== Proteome of mouse 3T3-L1 adipocytes on day 8 of differentiation [1-274 of 2198] ==

3T3-L1 is a mouse fibroblast-derived preadipocyte line that becomes lipid-laden adipocytes after hormonal induction. These untreated cultures were collected eight days after induction, when many cells have taken on the adipocyte phenotype.

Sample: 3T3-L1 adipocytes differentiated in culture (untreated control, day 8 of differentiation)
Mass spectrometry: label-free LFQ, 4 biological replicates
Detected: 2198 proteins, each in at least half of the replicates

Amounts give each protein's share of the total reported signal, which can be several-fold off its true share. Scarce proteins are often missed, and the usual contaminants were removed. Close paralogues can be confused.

Fatty acid-binding protein, adipocyte (Fabp4) [P04117]: 29000 ppm; Actin, cytoplasmic 2 (Actg1) [P63260]: 27000 ppm; Glyceraldehyde-3-phosphate dehydrogenase (Gapdh) [P16858]: 15000 ppm; Histone H2B type 1-C/E/G (H2bc4/H2bc9/H2bc7/…) [Q6ZWY9]: 14000 ppm; Histone H2A type 1-F (Hist1h2af/H2aj/H2ac15/…) [Q8CGP5]: 13000 ppm; Galectin-1 (Lgals1) [P16045]: 13000 ppm; Histone H4 (H4c1) [P62806]: 12000 ppm; Elongation factor 1-alpha 1 (Eef1a1) [P10126]: 11000 ppm; Actin, alpha cardiac muscle 1 (Actc1/Acta2/Actg2/…) [P68033]: 11000 ppm; Fatty acid-binding protein 5 (Fabp5) [Q05816]: 9200 ppm; Acyl-CoA-binding protein (Dbi) [P31786]: 8900 ppm; Histone H3.2 (H3c2) [P84228]: 8700 ppm; ATP synthase F(1) complex catalytic subunit beta, mitochondrial (Atp5f1b) [P56480]: 7000 ppm; Vimentin (Vim) [P20152]: 7000 ppm; Glycerol-3-phosphate dehydrogenase [NAD(+)], cytoplasmic (Gpd1) [P13707]: 6800 ppm; Histone H1.4 (H1-4) [P43274]: 6700 ppm; Peptidyl-prolyl cis-trans isomerase A (Ppia) [P17742]: 6200 ppm.
L-lactate dehydrogenase A chain (Ldha) [P06151]: 6100 ppm; Actin, cytoplasmic 1 (Actb) [P60710]: 6100 ppm; Prosaposin (Psap) [Q61207]: 5800 ppm; Nucleoside diphosphate kinase B (Nme2) [Q01768]: 5500 ppm; Peroxiredoxin-1 (Prdx1) [P35700]: 5500 ppm; ATP synthase F(1) complex subunit alpha, mitochondrial (Atp5f1a) [Q03265]: 5300 ppm; Malate dehydrogenase, mitochondrial (Mdh2) [P08249]: 5100 ppm; Heat shock protein HSP 90-beta (Hsp90ab1) [P11499]: 5000 ppm; Fructose-bisphosphate aldolase A (Aldoa) [P05064]: 4900 ppm; Annexin A2 (Anxa2) [P07356]: 4900 ppm; Alpha-enolase (Eno1) [P17182]: 4300 ppm; AHNAK nucleoprotein (Ahnak) [E9Q616]: 4200 ppm; 60 kDa heat shock protein, mitochondrial (Hspd1) [P63038]: 4200 ppm; Endoplasmic reticulum chaperone BiP (Hspa5) [P20029]: 4100 ppm; Phosphoglycerate kinase 1 (Pgk1) [P09411]: 3900 ppm; NPC intracellular cholesterol transporter 2 (Npc2) [Q9Z0J0]: 3900 ppm; Superoxide dismutase [Cu-Zn] (Sod1) [P08228]: 3900 ppm.
Pyruvate carboxylase, mitochondrial (Pc) [Q05920]: 3800 ppm; Lysosome-associated membrane glycoprotein 1 (Lamp1) [P11438]: 3800 ppm; Tubulin alpha-1B chain (Tuba1b) [P05213]: 3700 ppm; Microsomal glutathione S-transferase 1 (Mgst1) [Q91VS7]: 3700 ppm; Heat shock cognate 71 kDa protein (Hspa8) [P63017]: 3700 ppm; 14-3-3 protein epsilon (Ywhae) [P62259]: 3600 ppm; Triosephosphate isomerase (Tpi1) [P17751]: 3600 ppm; Lysosome-associated membrane glycoprotein 2 (Lamp2) [P17047]: 3500 ppm; Long-chain-fatty-acid--CoA ligase 1 (Acsl1) [P41216]: 3500 ppm; Malate dehydrogenase, cytoplasmic (Mdh1) [P14152]: 3400 ppm; 14-3-3 protein zeta/delta (Ywhaz) [P63101]: 3300 ppm; Pyruvate kinase PKM (Pkm) [P52480]: 3200 ppm; Gelsolin (Gsn) [P13020]: 3200 ppm; 14-3-3 protein beta/alpha (Ywhab) [Q9CQV8]: 3200 ppm; Tubulin beta-4B chain (Tubb4b/Tubb4a) [P68372]: 3200 ppm; Non-selective voltage-gated ion channel VDAC1 (Vdac1) [Q60932]: 3100 ppm; 10 kDa heat shock protein, mitochondrial (Hspe1) [Q64433]: 3100 ppm.
Tubulin beta-5 chain (Tubb5) [P99024]: 2900 ppm; Large ribosomal subunit protein P2 (Rplp2) [P99027]: 2800 ppm; Phosphoglycerate mutase 1 (Pgam1) [Q9DBJ1]: 2800 ppm; Calmodulin-3 (Calm3/Calm2/Calm1) [P0DP28]: 2700 ppm; Protein S100-A6 (S100a6) [P14069]: 2700 ppm; Ubiquitin-ribosomal protein eS31 fusion protein (Rps27a/Ubc/Ubb/…) [P62983]: 2600 ppm; ADP/ATP translocase 2 (Slc25a5) [P51881]: 2600 ppm; Peroxiredoxin-4 (Prdx4) [O08807]: 2600 ppm; Ras-related protein Rap-1b (Rap1b) [Q99JI6]: 2600 ppm; Phosphatidylethanolamine-binding protein 1 (Pebp1) [P70296]: 2500 ppm; Cofilin-1 (Cfl1) [P18760]: 2500 ppm; ADP/ATP translocase 1 (Slc25a4) [P48962]: 2500 ppm; Thioredoxin (Txn) [P10639]: 2500 ppm; Prelamin-A/C (Lmna) [P48678]: 2400 ppm; Aconitate hydratase, mitochondrial (Aco2) [Q99KI0]: 2400 ppm; Rho GDP-dissociation inhibitor 1 (Arhgdia) [Q99PT1]: 2400 ppm; Profilin-1 (Pfn1) [P62962]: 2400 ppm.
Adiponectin (Adipoq) [Q60994]: 2300 ppm; Protein disulfide-isomerase (P4hb) [P09103]: 2300 ppm; Cathepsin D (Ctsd) [P18242]: 2300 ppm; 14-3-3 protein gamma (Ywhag) [P61982]: 2300 ppm; Citrate synthase, mitochondrial (Cs) [Q9CZU6]: 2300 ppm; Non-selective voltage-gated ion channel VDAC2 (Vdac2) [Q60930]: 2200 ppm; Macrophage migration inhibitory factor (Mif) [P34884]: 2200 ppm; Cytochrome b5 (Cyb5a) [P56395]: 2200 ppm; Stress-70 protein, mitochondrial (Hspa9) [P38647]: 2200 ppm; Serpin H1 (Serpinh1) [P19324]: 2200 ppm; Calreticulin (Calr) [P14211]: 2100 ppm; Heterogeneous nuclear ribonucleoproteins A2/B1 (Hnrnpa2b1) [O88569]: 2100 ppm; Protein disulfide-isomerase A3 (Pdia3) [P27773]: 2100 ppm; Histone H1.3 (H1-3) [P43277]: 2100 ppm; Programmed cell death 6-interacting protein (Pdcd6ip) [Q9WU78]: 2000 ppm; Electron transfer flavoprotein subunit alpha, mitochondrial (Etfa) [Q99LC5]: 1900 ppm; Fatty acid synthase (Fasn) [P19096]: 1900 ppm.
Elongation factor 1-delta (Eef1d) [P57776]: 1900 ppm; AHNAK nucleoprotein 2 (Ahnak2) [A0A7N9VR94]: 1900 ppm; Endoplasmin (Hsp90b1) [P08113]: 1900 ppm; Myosin light polypeptide 6 (Myl6) [Q60605]: 1800 ppm; Branched-chain-amino-acid aminotransferase, mitochondrial (Bcat2) [O35855]: 1800 ppm; Cystatin-B (Cstb) [Q62426]: 1800 ppm; Histone H1.5 (H1-5) [P43276]: 1800 ppm; Prohibitin 1 (Phb1) [P67778]: 1700 ppm; ATP synthase F(1) complex subunit delta, mitochondrial (Atp5f1d) [Q9D3D9]: 1700 ppm; Very long-chain specific acyl-CoA dehydrogenase, mitochondrial (Acadvl) [P50544]: 1700 ppm; Poly(rC)-binding protein 1 (Pcbp1) [P60335]: 1700 ppm; Small ribosomal subunit protein uS2 (Rpsa) [P14206]: 1700 ppm; Large ribosomal subunit protein uL5 (Rpl11) [Q9CXW4]: 1600 ppm; Caveolae-associated protein 1 (Cavin1) [O54724]: 1600 ppm; GTP-binding nuclear protein Ran (Ran/Rasl2-9) [P62827]: 1600 ppm; ADP-ribosylation factor 4 (Arf4) [P61750]: 1600 ppm; Trifunctional enzyme subunit alpha, mitochondrial (Hadha) [Q8BMS1]: 1600 ppm.
Annexin A1 (Anxa1) [P10107]: 1600 ppm; Isocitrate dehydrogenase [NADP] cytoplasmic (Idh1) [O88844]: 1600 ppm; Acetyl-CoA acetyltransferase, mitochondrial (Acat1) [Q8QZT1]: 1500 ppm; ATP-dependent DNA/RNA helicase DHX36 (Dhx36) [Q8VHK9]: 1500 ppm; Caveolin-1 (Cav1) [P49817]: 1500 ppm; Cytochrome c, somatic (Cycs) [P62897]: 1500 ppm; Electron transfer flavoprotein subunit beta (Etfb) [Q9DCW4]: 1500 ppm; Cathepsin B (Ctsb) [P10605]: 1500 ppm; Annexin A5 (Anxa5) [P48036]: 1500 ppm; Large ribosomal subunit protein uL15 (Rpl27a) [P14115]: 1500 ppm; Heterogeneous nuclear ribonucleoprotein A3 (Hnrnpa3) [Q8BG05]: 1500 ppm; Nucleoside diphosphate kinase A (Nme1) [P15532]: 1500 ppm; Heterogeneous nuclear ribonucleoprotein K (Hnrnpk) [P61979]: 1500 ppm; Large ribosomal subunit protein eL13 (Rpl13) [P47963]: 1400 ppm; ADP-ribosylation factor 3 (Arf3/Arf1/Arf2) [P61205]: 1400 ppm; Peroxiredoxin-6 (Prdx6) [O08709]: 1400 ppm; Prohibitin-2 (Phb2) [O35129]: 1400 ppm.
Large ribosomal subunit protein uL14 (Rpl23) [P62830]: 1400 ppm; Glutathione S-transferase P 1 (Gstp1/Gstp2) [P19157]: 1400 ppm; Small ribosomal subunit protein eS8 (Rps8) [P62242]: 1400 ppm; Transketolase (Tkt) [P40142]: 1400 ppm; Small ribosomal subunit protein eS25 (Rps25) [P62852]: 1400 ppm; Ras-related protein Rab-1B (Rab1b) [Q9D1G1]: 1400 ppm; ATP synthase F(0) complex subunit e, mitochondrial (Atp5me) [Q06185]: 1400 ppm; ATP synthase F(0) complex subunit 8 (Mtatp8) [P03930]: 1400 ppm; Nucleophosmin (Npm1) [Q61937]: 1400 ppm; Elongation factor 2 (Eef2) [P58252]: 1300 ppm; Isocitrate dehydrogenase [NADP], mitochondrial (Idh2) [P54071]: 1300 ppm; Protein disulfide-isomerase A6 (Pdia6) [Q922R8]: 1300 ppm; Pecanex-like protein 1 (Pcnx1) [Q9QYC1]: 1300 ppm; D-3-phosphoglycerate dehydrogenase (Phgdh) [Q61753]: 1300 ppm; 2,4-dienoyl-CoA reductase [(3E)-enoyl-CoA-producing], mitochondrial (Decr1) [Q9CQ62]: 1300 ppm; 14-3-3 protein theta (Ywhaq) [P68254]: 1300 ppm; High mobility group protein B1 (Hmgb1) [P63158]: 1300 ppm.
Myosin-9 (Myh9) [Q8VDD5]: 1300 ppm; Small ribosomal subunit protein eS27 (Rps27) [Q6ZWU9]: 1300 ppm; Interferon-induced transmembrane protein 3 (Ifitm3) [Q9CQW9]: 1300 ppm; Transaldolase (Taldo1) [Q93092]: 1300 ppm; Methylmalonate-semialdehyde/malonate-semialdehyde dehydrogenase [acylating], mitochondrial (Aldh6a1) [Q9EQ20]: 1300 ppm; Protein S100-A4 (S100a4) [P07091]: 1200 ppm; Collagen alpha-1(III) chain (Col3a1) [P08121]: 1200 ppm; Aldehyde dehydrogenase, mitochondrial (Aldh2) [P47738]: 1200 ppm; Large ribosomal subunit protein uL11 (Rpl12) [P35979]: 1200 ppm; 3-ketoacyl-CoA thiolase, mitochondrial (Acaa2) [Q8BWT1]: 1200 ppm; Protein disulfide-isomerase A4 (Pdia4) [P08003]: 1200 ppm; Large ribosomal subunit protein uL30 (Rpl7) [P14148]: 1200 ppm; Small ribosomal subunit protein eS4 (Rps4x) [P62702]: 1200 ppm; Protein S100-A10 (S100a10) [P08207]: 1200 ppm; Perilipin-1 (Plin1) [Q8CGN5]: 1200 ppm; Eukaryotic translation initiation factor 5A-1 (Eif5a) [P63242]: 1200 ppm; Large ribosomal subunit protein uL10 (Rplp0) [P14869]: 1200 ppm.
Small ribosomal subunit protein uS13 (Rps18) [P62270]: 1200 ppm; Platelet glycoprotein 4 (Cd36) [Q08857]: 1200 ppm; Cytochrome c oxidase subunit 2 (Mtco2) [P00405]: 1200 ppm; Large ribosomal subunit protein uL23 (Rpl23a) [P62751]: 1200 ppm; Hsc70-interacting protein (St13) [Q99L47]: 1200 ppm; Large ribosomal subunit protein P1 (Rplp1) [P47955]: 1200 ppm; ATP synthase F(1) complex subunit gamma, mitochondrial (Atp5f1c) [Q91VR2]: 1200 ppm; Solute carrier family 25 member 3 (Slc25a3) [Q8VEM8]: 1200 ppm; Large ribosomal subunit protein eL22 (Rpl22) [P67984]: 1200 ppm; 26S proteasome non-ATPase regulatory subunit 13 (Psmd13) [Q9WVJ2]: 1200 ppm; ATP synthase peripheral stalk subunit OSCP, mitochondrial (Atp5po) [Q9DB20]: 1200 ppm; ATP synthase peripheral stalk subunit d, mitochondrial (Atp5pd) [Q9DCX2]: 1200 ppm; Peroxiredoxin-2 (Prdx2) [Q61171]: 1200 ppm; Small ribosomal subunit protein uS3 (Rps3) [P62908]: 1200 ppm; Collagen alpha-1(I) chain (Col1a1) [P11087]: 1200 ppm; ATP synthase peripheral stalk subunit b, mitochondrial (Atp5pb) [Q9CQQ7]: 1200 ppm; Long-chain specific acyl-CoA dehydrogenase, mitochondrial (Acadl) [P51174]: 1100 ppm.
Large ribosomal subunit protein eL6 (Rpl6) [P47911]: 1100 ppm; Enoyl-CoA hydratase, mitochondrial (Echs1) [Q8BH95]: 1100 ppm; Large ribosomal subunit protein eL24 (Rpl24) [Q8BP67]: 1100 ppm; 3-hydroxyacyl-CoA dehydrogenase type-2 (Hsd17b10) [O08756]: 1100 ppm; Rho-related GTP-binding protein RhoC (Rhoc) [Q62159]: 1100 ppm; Cytochrome b-c1 complex subunit 2, mitochondrial (Uqcrc2) [Q9DB77]: 1100 ppm; Superoxide dismutase [Mn], mitochondrial (Sod2) [P09671]: 1100 ppm; Small ribosomal subunit protein eS1 (Rps3a) [P97351]: 1100 ppm; Small ribosomal subunit protein eS6 (Rps6) [P62754]: 1100 ppm; L-lactate dehydrogenase B chain (Ldhb) [P16125]: 1100 ppm; Macrophage-capping protein (Capg) [P24452]: 1100 ppm; Large ribosomal subunit protein eL14 (Rpl14) [Q9CR57]: 1100 ppm; Large ribosomal subunit protein uL4 (Rpl4) [Q9D8E6]: 1100 ppm; Large ribosomal subunit protein uL2 (Rpl8) [P62918]: 1100 ppm; EH domain-containing protein 2 (Ehd2) [Q8BH64]: 1100 ppm; NADH-cytochrome b5 reductase 3 (Cyb5r3) [Q9DCN2]: 1100 ppm; Peptidyl-prolyl cis-trans isomerase B (Ppib) [P24369]: 1100 ppm.
Ras-related protein Rab-6A (Rab6a/Rab6b) [P35279]: 1100 ppm; Cytochrome c oxidase subunit 4 isoform 1, mitochondrial (Cox4i1) [P19783]: 1100 ppm; 3-hydroxyisobutyrate dehydrogenase, mitochondrial (Hibadh) [Q99L13]: 1100 ppm; Isocitrate dehydrogenase [NAD] subunit alpha, mitochondrial (Idh3a) [Q9D6R2]: 1100 ppm; Heterogeneous nuclear ribonucleoprotein U (Hnrnpu) [Q8VEK3]: 1100 ppm; Dihydrolipoyl dehydrogenase, mitochondrial (Dld) [O08749]: 1100 ppm; Tropomyosin 3, related sequence 7 (Tpm3-rs7) [D3Z2H9]: 1100 ppm; Cytochrome b-c1 complex subunit 1, mitochondrial (Uqcrc1) [Q9CZ13]: 1100 ppm; Glutathione S-transferase omega-1 (Gsto1) [O09131]: 1100 ppm; Large ribosomal subunit protein eL18 (Rpl18) [P35980]: 1000 ppm; Heterogeneous nuclear ribonucleoprotein D0 (Hnrnpd) [Q60668]: 1000 ppm; ATP synthase F(0) complex subunit f, mitochondrial (Atp5mf) [P56135]: 1000 ppm; Leucine-rich repeat-containing protein 59 (Lrrc59) [Q922Q8]: 1000 ppm; Calnexin (Canx) [P35564]: 1000 ppm; Transitional endoplasmic reticulum ATPase (Vcp) [Q01853]: 1000 ppm; Large ribosomal subunit protein eL31 (Rpl31) [P62900]: 1000 ppm; Proteasome subunit alpha type-5 (Psma5) [Q9Z2U1]: 1000 ppm.
Filamin-A (Flna) [Q8BTM8]: 1000 ppm; Large ribosomal subunit protein eL8 (Rpl7a) [P12970]: 1000 ppm; Elongation factor 1-beta (Eef1b) [O70251]: 1000 ppm; Aspartate aminotransferase, mitochondrial (Got2) [P05202]: 1000 ppm; Carbonic anhydrase 3 (Ca3) [P16015]: 1000 ppm; Small ribosomal subunit protein RACK1 (Rack1) [P68040]: 1000 ppm; Small ribosomal subunit protein uS10 (Rps20) [P60867]: 990 ppm; Ras-related C3 botulinum toxin substrate 1 (Rac1/Rac2/Rac3) [P63001]: 990 ppm; Myristoylated alanine-rich C-kinase substrate (Marcks) [P26645]: 980 ppm; Cytochrome c oxidase subunit 5A, mitochondrial (Cox5a) [P12787]: 980 ppm; Eukaryotic initiation factor 4A-I (Eif4a1) [P60843]: 970 ppm; Glutamate dehydrogenase 1, mitochondrial (Glud1) [P26443]: 970 ppm; Hormone-sensitive lipase (Lipe) [P54310]: 970 ppm; Succinyl-CoA:3-ketoacid coenzyme A transferase 1, mitochondrial (Oxct1) [Q9D0K2]: 970 ppm; Trifunctional enzyme subunit beta, mitochondrial (Hadhb) [Q99JY0]: 960 ppm; Peptidyl-prolyl cis-trans isomerase FKBP1A (Fkbp1a) [P26883]: 960 ppm; Small ribosomal subunit protein uS5 (Rps2) [P25444]: 950 ppm.
Medium-chain specific acyl-CoA dehydrogenase, mitochondrial (Acadm) [P45952]: 950 ppm; Synaptic vesicle membrane protein VAT-1 homolog (Vat1) [Q62465]: 940 ppm; Protein bicaudal D homolog 2 (Bicd2) [Q921C5]: 940 ppm, seen in 3 of 4; Ubiquitin-like modifier-activating enzyme 1 (Uba1) [Q02053]: 940 ppm; Cell division control protein 42 homolog (Cdc42) [P60766]: 940 ppm; Succinate dehydrogenase [ubiquinone] flavoprotein subunit, mitochondrial (Sdha) [Q8K2B3]: 940 ppm; Heterogeneous nuclear ribonucleoprotein A/B (Hnrnpab) [Q99020]: 930 ppm; Calumenin (Calu) [O35887]: 930 ppm; Elongation factor 1-gamma (Eef1g) [Q9D8N0]: 920 ppm; Myosin regulatory light chain 12B (Myl12b) [Q3THE2]: 920 ppm; Lipoprotein lipase (Lpl) [P11152]: 920 ppm; Large ribosomal subunit protein eL30 (Rpl30) [P62889]: 920 ppm; MICOS complex subunit Mic60 (Immt) [Q8CAQ8]: 920 ppm; Elongation factor Tu, mitochondrial (Tufm) [Q8BFR5]: 910 ppm; Histone H2A.V (H2az2/H2az1) [Q3THW5]: 910 ppm; T-complex protein 1 subunit beta (Cct2) [P80314]: 910 ppm; Aldo-keto reductase family 1 member B1 (Akr1b1) [P45376]: 910 ppm.
Bifunctional epoxide hydrolase 2 (Ephx2) [P34914]: 910 ppm; Pyruvate dehydrogenase E1 component subunit beta, mitochondrial (Pdhb) [Q9D051]: 900 ppm; Large ribosomal subunit protein eL15 (Rpl15) [Q9CZM2]: 900 ppm; Large ribosomal subunit protein uL29 (Rpl35) [Q6ZWV7]: 890 ppm; Signal recognition particle subunit SRP72 (Srp72) [F8VQC1]: 890 ppm; Small ribosomal subunit protein uS17 (Rps11) [P62281]: 890 ppm; Dihydrolipoyllysine-residue succinyltransferase component of 2-oxoglutarate dehydrogenase complex, mitochondrial (Dlst) [Q9D2G2]: 880 ppm; Tricarboxylate transport protein, mitochondrial (Slc25a1) [Q8JZU2]: 880 ppm; Glutathione S-transferase Mu 1 (Gstm1) [P10649]: 870 ppm; D-dopachrome decarboxylase (Ddt) [O35215]: 870 ppm; Small ribosomal subunit protein eS19 (Rps19) [Q9CZX8]: 860 ppm; Histone H1.0 (H1-0) [P10922]: 860 ppm; Small ubiquitin-related modifier 2 (Sumo2/Sumo3) [P61957]: 850 ppm; N(4)-(beta-N-acetylglucosaminyl)-L-asparaginase (Aga) [Q64191]: 840 ppm; Tripeptidyl-peptidase 1 (Tpp1) [O89023]: 840 ppm; Small ribosomal subunit protein eS28 (Rps28) [P62858]: 840 ppm; ADP-ribosylation factor-like protein 8A (Arl8a) [Q8VEH3]: 840 ppm.
Large ribosomal subunit protein uL13 (Rpl13a) [P19253]: 840 ppm; 6-phosphogluconate dehydrogenase, decarboxylating (Pgd) [Q9DCD0]: 830 ppm; N-acetylglucosamine-6-sulfatase (Gns) [Q8BFR4]: 830 ppm; Parkinson disease protein 7 homolog (Park7) [Q99LX0]: 830 ppm; Poly(rC)-binding protein 2 (Pcbp2) [Q61990]: 830 ppm; Annexin A6 (Anxa6) [P14824]: 820 ppm; Phospholipid phosphatase 3 (Plpp3) [Q99JY8]: 810 ppm; Small ribosomal subunit protein eS26 (Rps26) [P62855]: 810 ppm; Heterogeneous nuclear ribonucleoprotein H (Hnrnph1) [O35737]: 800 ppm; Thioredoxin-dependent peroxide reductase, mitochondrial (Prdx3) [P20108]: 800 ppm; Isovaleryl-CoA dehydrogenase, mitochondrial (Ivd) [Q9JHI5]: 800 ppm; Activated RNA polymerase II transcriptional coactivator p15 (Sub1) [P11031]: 800 ppm; Pyruvate dehydrogenase E1 component subunit alpha, somatic form, mitochondrial (Pdha1) [P35486]: 800 ppm; Fumarate hydratase, mitochondrial (Fh) [P97807]: 790 ppm; Small ribosomal subunit protein uS11 (Rps14) [P62264]: 790 ppm; Large ribosomal subunit protein eL19 (Rpl19) [P84099]: 790 ppm; Succinate--CoA ligase [ADP/GDP-forming] subunit alpha, mitochondrial (Suclg1) [Q9WUM5]: 790 ppm.
Large ribosomal subunit protein uL22 (Rpl17) [Q9CPR4]: 790 ppm; Phosphoglucomutase-1 (Pgm1) [Q9D0F9]: 780 ppm.

The adipocyte fatty acid-binding protein FABP4 is the most abundant protein. Other lipid-handling proteins rank highly, including FABP5, acyl-CoA-binding protein, cytoplasmic glycerol-3-phosphate dehydrogenase, ACSL1 and pyruvate carboxylase, which reflects triglyceride synthesis in maturing fat cells. Differentiated 3T3-L1 cultures usually also contain cells that did not convert.